== Rattus norvegicus Steap3 (Metalloreductase STEAP3) ==

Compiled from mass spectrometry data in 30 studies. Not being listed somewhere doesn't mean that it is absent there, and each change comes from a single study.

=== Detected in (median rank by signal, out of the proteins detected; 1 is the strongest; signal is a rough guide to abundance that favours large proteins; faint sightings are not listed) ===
biotube graft — #630 of 1600 (1 study)
blood — #670 of 1400 (1 study)
liver — #1600 of 3300 (8 studies, middle half 1500 to 1800)
heart — #2300 of 6500 (2 studies, 2000 to 2700)
bone marrow mesenchymal stromal cells — #3100 of 7300 (1 study)
prostate — #2400 of 3900 (1 study)
lateral septum — #2400 of 3800 (1 study)
submandibular gland — #3000 of 4700 (1 study)
frontal cortex — #3700 of 6700 (1 study)
left ventricle — #3400 of 5400 (1 study)
right atrium — #3600 of 5700 (1 study)
spinal cord — #3600 of 5500 (4 studies, 2000 to 4300)
cultured neuronal cells — #3800 of 6300 (1 study)
hippocampus — #4400 of 8000 (3 studies, 3300 to 5100)
left atrium — #3800 of 5600 (1 study)
heart primordium — #4500 of 7200 (1 study)
primitive heart tube — #4900 of 7100 (1 study)

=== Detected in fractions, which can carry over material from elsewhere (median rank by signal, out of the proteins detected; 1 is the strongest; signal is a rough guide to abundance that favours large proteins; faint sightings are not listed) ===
L6 myoblasts, membranes — #1500 of 6200 (1 study)

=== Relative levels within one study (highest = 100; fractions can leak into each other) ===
tumor cell spheroids 100, angiotumoroids 34, microvascular fragment spheroids 28

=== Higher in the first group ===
1 day of differentiation vs undifferentiated myoblasts — membrane-enriched fraction of rat L6 myoblast cell line differentiated into myotubes — 1.4x (n=3)
3 days of differentiation vs undifferentiated myoblasts — membrane-enriched fraction of rat L6 myoblast cell line differentiated into myotubes — 2.2x (n=3)
7-day myotubes vs undifferentiated myoblasts — membrane-enriched fraction of rat L6 myoblast cell line differentiated into myotubes — 1.9x (n=3)

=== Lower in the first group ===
angiotumoroid (tumor cells plus microvascular fragments) vs tumor cell spheroid — angiotumoroids of primary rat breast tumor cells co-cultured with adipose-derived microvascular fragments in low-attachment culture vs spheroids of primary rat breast tumor cells grown in low-attachment culture — 2.4x (n=4)
bile acid diet (1% w/w, 10 days) vs control diet — colonic epithelial cells isolated from male Wistar Munich rats — 1.3x (n=5)
low-dose disulfiram vs control diet — liver of adult male Sprague-Dawley rats fed a standard diet — 1.9x (n=8)
high-dose disulfiram vs control diet — liver of adult male Sprague-Dawley rats fed a standard diet — 2.1x (n=8)
pregnancy (day 18 of gestation) vs non-pregnant — liver of adult female Wistar rats — 1.5x (n=7)
ZSF1 obese HFpEF vs WKY control — liver of rats — 1.6x (n=5)